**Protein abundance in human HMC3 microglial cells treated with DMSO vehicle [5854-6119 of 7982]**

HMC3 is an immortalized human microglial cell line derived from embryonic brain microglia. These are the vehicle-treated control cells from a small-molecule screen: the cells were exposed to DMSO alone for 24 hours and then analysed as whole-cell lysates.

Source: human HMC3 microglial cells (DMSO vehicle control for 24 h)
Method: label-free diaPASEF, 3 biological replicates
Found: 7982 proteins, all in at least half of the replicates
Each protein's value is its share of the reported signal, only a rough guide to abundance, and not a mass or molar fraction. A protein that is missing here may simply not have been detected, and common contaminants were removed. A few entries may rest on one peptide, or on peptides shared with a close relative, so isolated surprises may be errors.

| rank | gene | protein | share (ppm) | seen in |
| --- | --- | --- | --- | --- |
| 5854 | KIN | DNA/RNA-binding protein KIN17 | 12 | 3/3 |
| 5855 | TTYH3 | Protein tweety homolog 3 | 12 | 3/3 |
| 5856 | PANK4 | 4'-phosphopantetheine phosphatase | 12 | 3/3 |
| 5857 | SASS6 | Spindle assembly abnormal protein 6 homolog | 12 | 3/3 |
| 5858 | USP34 | Ubiquitin carboxyl-terminal hydrolase 34 | 12 | 3/3 |
| 5859 | RABEP2 | Rab GTPase-binding effector protein 2 | 12 | 3/3 |
| 5860 | ARHGEF7 | Rho guanine nucleotide exchange factor 7 | 12 | 3/3 |
| 5861 | GIGYF1 | GRB10-interacting GYF protein 1 | 12 | 3/3 |
| 5862 | AP1S3 | AP-1 complex subunit sigma-3 | 12 | 3/3 |
| 5863 | ENPP1 | Ectonucleotide pyrophosphatase/phosphodiesterase family member 1 | 12 | 3/3 |
| 5864 | ZDHHC17 | Palmitoyltransferase ZDHHC17 | 12 | 3/3 |
| 5865 | RASSF7 | Ras association domain-containing protein 7 | 11 | 3/3 |
| 5866 | SETX | Probable helicase senataxin | 11 | 3/3 |
| 5867 | RPP40 | Ribonuclease P protein subunit p40 | 11 | 3/3 |
| 5868 | ZBTB10 | Zinc finger and BTB domain-containing protein 10 | 11 | 3/3 |
| 5869 | CLIP2 | CAP-Gly domain-containing linker protein 2 | 11 | 3/3 |
| 5870 | KANSL3 | KAT8 regulatory NSL complex subunit 3 | 11 | 3/3 |
| 5871 | PPP1R16A | Protein phosphatase 1 regulatory subunit 16A | 11 | 3/3 |
| 5872 | MIB2 | E3 ubiquitin-protein ligase MIB2 | 11 | 3/3 |
| 5873 | ANKS1A | Ankyrin repeat and SAM domain-containing protein 1A | 11 | 3/3 |
| 5874 | MYC | Myc proto-oncogene protein | 11 | 3/3 |
| 5875 | ELP1 | Elongator complex protein 1 | 11 | 3/3 |
| 5876 | RGL2 | Ral guanine nucleotide dissociation stimulator-like 2 | 11 | 3/3 |
| 5877 | MEX3D | RNA-binding protein MEX3D | 11 | 3/3 |
| 5878 | ASDURF | ASNSD1 upstream open reading frame protein | 11 | 3/3 |
| 5879 | ATP7A | Copper-transporting ATPase 1 | 11 | 3/3 |
| 5880 | CRTC2 | CREB-regulated transcription coactivator 2 | 11 | 3/3 |
| 5881 | SLC25A32 | Solute carrier family 25 member 32 | 11 | 3/3 |
| 5882 | ARMC6 | Armadillo repeat-containing protein 6 | 11 | 3/3 |
| 5883 | PDE1C | Dual specificity calcium/calmodulin-dependent 3',5'-cyclic nucleotide phosphodiesterase 1C | 11 | 3/3 |
| 5884 | VPS13C | Intermembrane lipid transfer protein VPS13C | 11 | 3/3 |
| 5885 | SMAD4 | Mothers against decapentaplegic homolog 4 | 11 | 3/3 |
| 5886 | HERPUD2 | Homocysteine-responsive endoplasmic reticulum-resident ubiquitin-like domain member 2 protein | 11 | 3/3 |
| 5887 | ASL | Argininosuccinate lyase | 11 | 3/3 |
| 5888 | BLOC1S3 | Biogenesis of lysosome-related organelles complex 1 subunit 3 | 11 | 3/3 |
| 5889 | CCDC82 | Coiled-coil domain-containing protein 82 | 11 | 3/3 |
| 5890 | MAPK7 | Mitogen-activated protein kinase 7 | 11 | 3/3 |
| 5891 | DNAJB5 | DnaJ homolog subfamily B member 5 | 11 | 3/3 |
| 5892 | CENPE | Centromere-associated protein E | 11 | 3/3 |
| 5893 | R3HCC1 | R3H and coiled-coil domain-containing protein 1 | 11 | 3/3 |
| 5894 | PRMT3 | Protein arginine N-methyltransferase 3 | 11 | 3/3 |
| 5895 | NCDN | Neurochondrin | 11 | 3/3 |
| 5896 | SP140L | Nuclear body protein SP140-like protein | 11 | 3/3 |
| 5897 | MAEA | E3 ubiquitin-protein transferase MAEA | 11 | 3/3 |
| 5898 | MCM10 | Protein MCM10 homolog | 11 | 3/3 |
| 5899 | TNIP1 | TNFAIP3-interacting protein 1 | 11 | 3/3 |
| 5900 | MAN2B2 | Epididymis-specific alpha-mannosidase | 11 | 3/3 |
| 5901 | STK39 | STE20/SPS1-related proline-alanine-rich protein kinase | 11 | 3/3 |
| 5902 | CHCHD5 | Coiled-coil-helix-coiled-coil-helix domain-containing protein 5 | 11 | 3/3 |
| 5903 | DNAJC16 | DnaJ homolog subfamily C member 16 | 11 | 3/3 |
| 5904 | TTC5 | Tetratricopeptide repeat protein 5 | 11 | 3/3 |
| 5905 | PEX6 | Peroxisomal ATPase PEX6 | 11 | 3/3 |
| 5906 | RNF220 | E3 ubiquitin-protein ligase RNF220 | 11 | 3/3 |
| 5907 | DPY19L3 | Protein C-mannosyl-transferase DPY19L3 | 11 | 3/3 |
| 5908 | RBP7 | Retinoid-binding protein 7 | 11 | 3/3 |
| 5909 | INPP5A | Inositol polyphosphate-5-phosphatase A | 11 | 3/3 |
| 5910 | CD82 | CD82 antigen | 11 | 3/3 |
| 5911 | FNBP1L | Formin-binding protein 1-like | 11 | 3/3 |
| 5912 | ABHD4 | (Lyso)-N-acylphosphatidylethanolamine lipase | 11 | 3/3 |
| 5913 | KIF3A | Kinesin-like protein KIF3A | 11 | 3/3 |
| 5914 | ARSK | Arylsulfatase K | 11 | 3/3 |
| 5915 | FMNL2 | Formin-like protein 2 | 11 | 3/3 |
| 5916 | ELP2 | Elongator complex protein 2 | 11 | 3/3 |
| 5917 | EFNB3 | Ephrin-B3 | 11 | 3/3 |
| 5918 | ZBTB40 | Zinc finger and BTB domain-containing protein 40 | 11 | 3/3 |
| 5919 | BRAP | BRCA1-associated protein | 11 | 3/3 |
| 5920 | DNMBP | Dynamin-binding protein | 11 | 3/3 |
| 5921 | VPS52 | Vacuolar protein sorting-associated protein 52 homolog | 11 | 3/3 |
| 5922 | TUBA1A | Tubulin alpha-1A chain | 11 | 3/3 |
| 5923 | CA9 | Carbonic anhydrase 9 | 11 | 3/3 |
| 5924 | POP5 | Ribonuclease P/MRP protein subunit POP5 | 11 | 3/3 |
| 5925 | CAMSAP1 | Calmodulin-regulated spectrin-associated protein 1 | 11 | 3/3 |
| 5926 | NEURL4 | Neuralized-like protein 4 | 11 | 3/3 |
| 5927 | UBL7 | Ubiquitin-like protein 7 | 11 | 3/3 |
| 5928 | SLC35A5 | UDP-sugar transporter protein SLC35A5 | 11 | 3/3 |
| 5929 | BIRC6 | Dual E2 ubiquitin-conjugating enzyme/E3 ubiquitin-protein ligase BIRC6 | 11 | 3/3 |
| 5930 | PLEKHM2 | Pleckstrin homology domain-containing family M member 2 | 11 | 3/3 |
| 5931 | RHOF | Rho-related GTP-binding protein RhoF | 11 | 3/3 |
| 5932 | SIM1/SIM2 | Single-minded homolog 1 | 11 | 3/3 |
| 5933 | ZDHHC6 | Palmitoyltransferase ZDHHC6 | 11 | 3/3 |
| 5934 | CNK3/IPCEF1 | CNK3/IPCEF1 fusion protein | 11 | 3/3 |
| 5935 | PTPRS | Receptor-type tyrosine-protein phosphatase S | 11 | 3/3 |
| 5936 | FOXD1 | Forkhead box protein D1 | 11 | 3/3 |
| 5937 | ATG16L1 | Autophagy-related protein 16-1 | 11 | 3/3 |
| 5938 | MED26 | Mediator of RNA polymerase II transcription subunit 26 | 11 | 3/3 |
| 5939 | CWF19L1 | CWF19-like protein 1 | 11 | 3/3 |
| 5940 | RNF8 | E3 ubiquitin-protein ligase RNF8 | 11 | 3/3 |
| 5941 | POM121 | Nuclear envelope pore membrane protein POM 121 | 11 | 3/3 |
| 5942 | STX1B | Syntaxin-1B | 11 | 3/3 |
| 5943 | TEDC1 | Tubulin epsilon and delta complex protein 1 | 11 | 3/3 |
| 5944 | MAP2K3 | Dual specificity mitogen-activated protein kinase kinase 3 | 11 | 3/3 |
| 5945 | CNOT10 | CCR4-NOT transcription complex subunit 10 | 11 | 3/3 |
| 5946 | ALG8 | Dolichyl pyrophosphate Glc1Man9GlcNAc2 alpha-1,3-glucosyltransferase | 11 | 3/3 |
| 5947 | B3GLCT | Beta-1,3-glucosyltransferase | 11 | 3/3 |
| 5948 | SNX30 | Sorting nexin-30 | 11 | 3/3 |
| 5949 | STING1 | Stimulator of interferon genes protein | 11 | 3/3 |
| 5950 | ARLN | Sarcoplasmic/endoplasmic reticulum calcium ATPase regulator ARLN | 11 | 3/3 |
| 5951 | NAA30 | N-alpha-acetyltransferase 30 | 11 | 3/3 |
| 5952 | RNGTT | mRNA-capping enzyme | 11 | 3/3 |
| 5953 | SLC19A1 | Reduced folate transporter | 11 | 3/3 |
| 5954 | SLC35G2 | Solute carrier family 35 member G2 | 11 | 3/3 |
| 5955 | TADA2A | Transcriptional adapter 2-alpha | 11 | 3/3 |
| 5956 | PNKD | Probable thioesterase PNKD | 11 | 3/3 |
| 5957 | TRPM4 | Transient receptor potential cation channel subfamily M member 4 | 11 | 3/3 |
| 5958 | RNF34 | E3 ubiquitin-protein ligase RNF34 | 11 | 3/3 |
| 5959 | CROCC | Rootletin | 11 | 3/3 |
| 5960 | SPG7 | Mitochondrial inner membrane m-AAA protease component paraplegin | 11 | 3/3 |
| 5961 | FGFR1OP2 | FGFR1 oncogene partner 2 | 11 | 3/3 |
| 5962 | ITGB3BP | Centromere protein R | 11 | 3/3 |
| 5963 | NMES1 | Normal mucosa of esophagus-specific gene 1 protein | 11 | 3/3 |
| 5964 | LIN54 | Protein lin-54 homolog | 11 | 3/3 |
| 5965 | ARMT1 | Damage-control phosphatase ARMT1 | 11 | 3/3 |
| 5966 | SNAP47 | Synaptosomal-associated protein 47 | 11 | 3/3 |
| 5967 | ZNF280C | Zinc finger protein 280C | 11 | 3/3 |
| 5968 | HDHD3 | Haloacid dehalogenase-like hydrolase domain-containing protein 3 | 11 | 3/3 |
| 5969 | LARP6 | La-related protein 6 | 11 | 3/3 |
| 5970 | SS18L2 | SS18-like protein 2 | 11 | 3/3 |
| 5971 | PJA2 | E3 ubiquitin-protein ligase Praja-2 | 11 | 3/3 |
| 5972 | FBXO7 | F-box only protein 7 | 11 | 3/3 |
| 5973 | LRSAM1 | E3 ubiquitin-protein ligase LRSAM1 | 11 | 3/3 |
| 5974 | MFSD8 | Major facilitator superfamily domain-containing protein 8 | 11 | 3/3 |
| 5975 | OIP5 | Protein Mis18-beta | 11 | 3/3 |
| 5976 | KLC4 | Kinesin light chain 4 | 11 | 3/3 |
| 5977 | CLU | Clusterin | 11 | 3/3 |
| 5978 | PRR14 | Proline-rich protein 14 | 11 | 3/3 |
| 5979 | ST3GAL1/ST3GAL2 | CMP-N-acetylneuraminate-beta-galactosamide-alpha-2,3-sialyltransferase 1 | 11 | 3/3 |
| 5980 | NID1 | Nidogen-1 | 11 | 3/3 |
| 5981 | EIF4E2 | Eukaryotic translation initiation factor 4E type 2 | 11 | 3/3 |
| 5982 | SERPINE2 | Glia-derived nexin | 11 | 3/3 |
| 5983 | SMAP1 | Stromal membrane-associated protein 1 | 11 | 3/3 |
| 5984 | ARHGAP10 | Rho GTPase-activating protein 10 | 11 | 3/3 |
| 5985 | CD58 | Lymphocyte function-associated antigen 3 | 11 | 3/3 |
| 5986 | C6orf89 | Bombesin receptor-activated protein C6orf89 | 11 | 3/3 |
| 5987 | HPF1 | Histone PARylation factor 1 | 11 | 3/3 |
| 5988 | ENTR1 | Endosome-associated-trafficking regulator 1 | 11 | 3/3 |
| 5989 | ATL1 | Atlastin-1 | 11 | 3/3 |
| 5990 | REPS1 | RalBP1-associated Eps domain-containing protein 1 | 11 | 3/3 |
| 5991 | LY6K | Lymphocyte antigen 6K | 11 | 3/3 |
| 5992 | FOXJ2 | Forkhead box protein J2 | 11 | 3/3 |
| 5993 | LIN52 | Protein lin-52 homolog | 11 | 3/3 |
| 5994 | SNX18 | Sorting nexin-18 | 11 | 3/3 |
| 5995 | ALAD | Delta-aminolevulinic acid dehydratase | 11 | 3/3 |
| 5996 | HERPUD1 | Homocysteine-responsive endoplasmic reticulum-resident ubiquitin-like domain member 1 protein | 11 | 3/3 |
| 5997 | COQ3 | Ubiquinone biosynthesis O-methyltransferase, mitochondrial | 11 | 3/3 |
| 5998 | FBXL6 | F-box/LRR-repeat protein 6 | 11 | 3/3 |
| 5999 | P2RX4 | P2X purinoceptor 4 | 11 | 3/3 |
| 6000 | TAF5L | TAF5-like RNA polymerase II p300/CBP-associated factor-associated factor 65 kDa subunit 5L | 11 | 3/3 |
| 6001 | APBA3 | Amyloid-beta A4 precursor protein-binding family A member 3 | 11 | 3/3 |
| 6002 | MTIF3 | Translation initiation factor IF-3, mitochondrial | 11 | 3/3 |
| 6003 | MOCS1 | Molybdenum cofactor biosynthesis protein 1 | 11 | 3/3 |
| 6004 | IFT20 | Intraflagellar transport protein 20 homolog | 11 | 3/3 |
| 6005 | AACS | Acetoacetyl-CoA synthetase | 11 | 3/3 |
| 6006 | URI1 | Unconventional prefoldin RPB5 interactor 1 | 11 | 3/3 |
| 6007 | C6orf132 | Uncharacterized protein C6orf132 | 11 | 3/3 |
| 6008 | MAU2 | MAU2 chromatid cohesion factor homolog | 11 | 3/3 |
| 6009 | ADAMTSL4 | ADAMTS-like protein 4 | 11 | 3/3 |
| 6010 | SPIN4 | Spindlin-4 | 11 | 3/3 |
| 6011 | ELL2 | RNA polymerase II elongation factor ELL2 | 11 | 3/3 |
| 6012 | TCP11L1 | T-complex protein 11-like protein 1 | 11 | 3/3 |
| 6013 | WBP4 | WW domain-binding protein 4 | 11 | 3/3 |
| 6014 | SLC35F2 | Solute carrier family 35 member F2 | 11 | 3/3 |
| 6015 | ZBTB11 | Zinc finger and BTB domain-containing protein 11 | 11 | 3/3 |
| 6016 | ZNF516 | Zinc finger protein 516 | 11 | 3/3 |
| 6017 | ZFAND6 | AN1-type zinc finger protein 6 | 11 | 3/3 |
| 6018 | ZKSCAN1 | Zinc finger protein with KRAB and SCAN domains 1 | 11 | 3/3 |
| 6019 | TRAPPC13 | Trafficking protein particle complex subunit 13 | 11 | 3/3 |
| 6020 | ANKAR | Ankyrin and armadillo repeat-containing protein | 11 | 3/3 |
| 6021 | RECQL4 | ATP-dependent DNA helicase Q4 | 11 | 3/3 |
| 6022 | TARBP1 | tRNA (guanosine(18)-2'-O)-methyltransferase TARBP1 | 11 | 3/3 |
| 6023 | TLE5 | TLE family member 5 | 11 | 3/3 |
| 6024 | TRIM4 | E3 ubiquitin-protein ligase TRIM4 | 11 | 3/3 |
| 6025 | SLC35A3 | UDP-N-acetylglucosamine transporter | 11 | 3/3 |
| 6026 | TRIM5 | Tripartite motif-containing protein 5 | 11 | 3/3 |
| 6027 | FOCAD | Focadhesin | 11 | 3/3 |
| 6028 | KIF13A | Kinesin-like protein KIF13A | 11 | 3/3 |
| 6029 | TBC1D9B | TBC1 domain family member 9B | 11 | 3/3 |
| 6030 | GNPAT | Dihydroxyacetone phosphate acyltransferase | 11 | 3/3 |
| 6031 | SEMA4C | Semaphorin-4C | 11 | 3/3 |
| 6032 | CIC | Protein capicua homolog | 10 | 3/3 |
| 6033 | UBE2E1 | Ubiquitin-conjugating enzyme E2 E1 | 10 | 3/3 |
| 6034 | REV1 | DNA repair protein REV1 | 10 | 3/3 |
| 6035 | CCDC127 | Coiled-coil domain-containing protein 127 | 10 | 3/3 |
| 6036 | SLC25A15 | Mitochondrial ornithine transporter 1 | 10 | 3/3 |
| 6037 | OSBPL3 | Oxysterol-binding protein-related protein 3 | 10 | 3/3 |
| 6038 | TMEM87B | Transmembrane protein 87B | 10 | 3/3 |
| 6039 | RWDD1 | RWD domain-containing protein 1 | 10 | 3/3 |
| 6040 | METTL8 | tRNA N(3)-cytidine methyltransferase METTL8, mitochondrial | 10 | 3/3 |
| 6041 | CENPP | Centromere protein P | 10 | 3/3 |
| 6042 | MMS22L | Protein MMS22-like | 10 | 3/3 |
| 6043 | TLE4 | Transducin-like enhancer protein 4 | 10 | 3/3 |
| 6044 | TSC22D4 | TSC22 domain family protein 4 | 10 | 3/3 |
| 6045 | PPP1R21 | Protein phosphatase 1 regulatory subunit 21 | 10 | 3/3 |
| 6046 | SP2 | Transcription factor Sp2 | 10 | 3/3 |
| 6047 | MEGF9 | Multiple epidermal growth factor-like domains protein 9 | 10 | 3/3 |
| 6048 | TNRC6B | Trinucleotide repeat-containing gene 6B protein | 10 | 3/3 |
| 6049 | CXXC5 | CXXC-type zinc finger protein 5 | 10 | 3/3 |
| 6050 | TRAPPC12 | Trafficking protein particle complex subunit 12 | 10 | 3/3 |
| 6051 | PTOV1 | Prostate tumor-overexpressed gene 1 protein | 10 | 3/3 |
| 6052 | NOL12 | Nucleolar protein 12 | 10 | 3/3 |
| 6053 | CUEDC1 | CUE domain-containing protein 1 | 10 | 3/3 |
| 6054 | ATP6V1D | V-type proton ATPase subunit D | 10 | 3/3 |
| 6055 | TBC1D2B | TBC1 domain family member 2B | 10 | 3/3 |
| 6056 | FOLR1 | Folate receptor alpha | 10 | 3/3 |
| 6057 | SLC35F6 | Solute carrier family 35 member F6 | 10 | 3/3 |
| 6058 | TOP1MT | DNA topoisomerase I, mitochondrial | 10 | 3/3 |
| 6059 | ZNF507 | Zinc finger protein 507 | 10 | 3/3 |
| 6060 | TBC1D24 | TBC1 domain family member 24 | 10 | 3/3 |
| 6061 | SLC26A6 | Solute carrier family 26 member 6 | 10 | 3/3 |
| 6062 | EDEM2 | ER degradation-enhancing alpha-mannosidase-like protein 2 | 10 | 3/3 |
| 6063 | CCHCR1 | Coiled-coil alpha-helical rod protein 1 | 10 | 3/3 |
| 6064 | QRFP | Orexigenic neuropeptide QRFP | 10 | 2/3 |
| 6065 | ATN1 | Atrophin-1 | 10 | 3/3 |
| 6066 | PSMC3IP | Homologous-pairing protein 2 homolog | 10 | 3/3 |
| 6067 | SELENOO | Protein adenylyltransferase SelO, mitochondrial | 10 | 3/3 |
| 6068 | CAGE1 | Cancer-associated gene 1 protein | 10 | 3/3 |
| 6069 | XPA | DNA repair protein complementing XP-A cells | 10 | 3/3 |
| 6070 | TBC1D2 | TBC1 domain family member 2A | 10 | 3/3 |
| 6071 | BRI3 | Membrane protein BRI3 | 10 | 3/3 |
| 6072 | MCL1 | Induced myeloid leukemia cell differentiation protein Mcl-1 | 10 | 3/3 |
| 6073 | EPHB3/EPHB4 | Ephrin type-B receptor 3 | 10 | 3/3 |
| 6074 | ALKBH7 | Alpha-ketoglutarate-dependent dioxygenase alkB homolog 7, mitochondrial | 10 | 3/3 |
| 6075 | CDC123 | Translation initiation factor eIF2 assembly protein | 10 | 3/3 |
| 6076 | HVCN1 | Voltage-gated hydrogen channel 1 | 10 | 3/3 |
| 6077 | HPS3 | BLOC-2 complex member HPS3 | 10 | 3/3 |
| 6078 | TBK1 | Serine/threonine-protein kinase TBK1 | 10 | 3/3 |
| 6079 | MSL2 | E3 ubiquitin-protein ligase MSL2 | 10 | 3/3 |
| 6080 | POLR2F | DNA-directed RNA polymerases I, II, and III subunit RPABC2 | 10 | 3/3 |
| 6081 | TP53INP2 | Tumor protein p53-inducible nuclear protein 2 | 10 | 3/3 |
| 6082 | MAP2K4 | Dual specificity mitogen-activated protein kinase kinase 4 | 10 | 3/3 |
| 6083 | ZNF768 | Zinc finger protein 768 | 10 | 3/3 |
| 6084 | NOCT | Nocturnin | 10 | 3/3 |
| 6085 | CLCN3 | H(+)/Cl(-) exchange transporter 3 | 10 | 3/3 |
| 6086 | TMEM39A | Transmembrane protein 39A | 10 | 3/3 |
| 6087 | ACD | Adrenocortical dysplasia protein homolog | 10 | 3/3 |
| 6088 | AFTPH | Aftiphilin | 10 | 3/3 |
| 6089 | CDC42EP2 | Cdc42 effector protein 2 | 10 | 3/3 |
| 6090 | LDLRAP1 | Low density lipoprotein receptor adapter protein 1 | 10 | 3/3 |
| 6091 | AGPAT3 | 1-acyl-sn-glycerol-3-phosphate acyltransferase gamma | 10 | 3/3 |
| 6092 | DDX60L | Probable ATP-dependent RNA helicase DDX60-like | 10 | 3/3 |
| 6093 | ISCA1 | Iron-sulfur cluster assembly 1 homolog, mitochondrial | 10 | 3/3 |
| 6094 | RPTOR | Regulatory-associated protein of mTOR | 10 | 3/3 |
| 6095 | SNF8 | Vacuolar-sorting protein SNF8 | 10 | 3/3 |
| 6096 | MLLT6 | Protein AF-17 | 10 | 3/3 |
| 6097 | EDRF1 | Erythroid differentiation-related factor 1 | 10 | 3/3 |
| 6098 | ATXN7L3B | Ataxin-7-like protein 3B | 10 | 3/3 |
| 6099 | NPR3 | Atrial natriuretic peptide receptor 3 | 10 | 3/3 |
| 6100 | KIFC3 | Kinesin-like protein KIFC3 | 10 | 3/3 |
| 6101 | DOCK5 | Dedicator of cytokinesis protein 5 | 10 | 3/3 |
| 6102 | MYH14 | Myosin-14 | 10 | 3/3 |
| 6103 | METTL17 | Ribosome assembly protein METTL17, mitochondrial | 10 | 3/3 |
| 6104 | NACC2/NACC1 | Nucleus accumbens-associated protein 2 | 10 | 3/3 |
| 6105 | SMAP2 | Stromal membrane-associated protein 2 | 10 | 3/3 |
| 6106 | TNFAIP2 | Tumor necrosis factor alpha-induced protein 2 | 10 | 3/3 |
| 6107 | COQ8B | Atypical kinase COQ8B, mitochondrial | 10 | 3/3 |
| 6108 | DLC1 | Rho GTPase-activating protein 7 | 10 | 3/3 |
| 6109 | WLS | Protein wntless homolog | 10 | 3/3 |
| 6110 | RTN4IP1 | NAD(P)H oxidoreductase RTN4IP1, mitochondrial | 10 | 3/3 |
| 6111 | LCOR | Ligand-dependent corepressor | 10 | 3/3 |
| 6112 | TRMT44 | Probable tRNA (uracil-O(2)-)-methyltransferase | 10 | 3/3 |
| 6113 | RRN3 | RNA polymerase I-specific transcription initiation factor RRN3 | 10 | 3/3 |
| 6114 | PCGF6 | Polycomb group RING finger protein 6 | 10 | 3/3 |
| 6115 | USP6NL | USP6 N-terminal-like protein | 10 | 3/3 |
| 6116 | ENTPD6 | Ectonucleoside triphosphate diphosphohydrolase 6 | 10 | 3/3 |
| 6117 | MTO1 | 5-taurinomethyluridine-[tRNA] synthase subunit MTO1, mitochondrial | 10 | 3/3 |
| 6118 | ERCC1 | DNA excision repair protein ERCC-1 | 10 | 3/3 |
| 6119 | PLTP | Phospholipid transfer protein | 10 | 3/3 |